**BT_1348 CDP-abequose synthase, Bacteroides thetaiotaomicron**

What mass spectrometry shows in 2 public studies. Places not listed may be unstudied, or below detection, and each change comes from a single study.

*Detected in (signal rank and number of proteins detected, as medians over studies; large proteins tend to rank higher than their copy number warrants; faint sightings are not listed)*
- cultured cells  rank 1100 of 2100 (2 studies, 1100 to 1200)
- cultured cells (Bacteroides thetaiotaomicron with Agathobacter rectalis)  rank 1200 of 2000 (1 study)

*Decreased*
- rokA (glucokinase) deletion vs wild type [whole cells of Bacteroides thetaiotaomicron VPI-5482]: 1.7× (n=5)
- rokA deletion in ppGpp0 background vs ppGpp0 alone [whole cells of Bacteroides thetaiotaomicron VPI-5482]: 2× (n=6)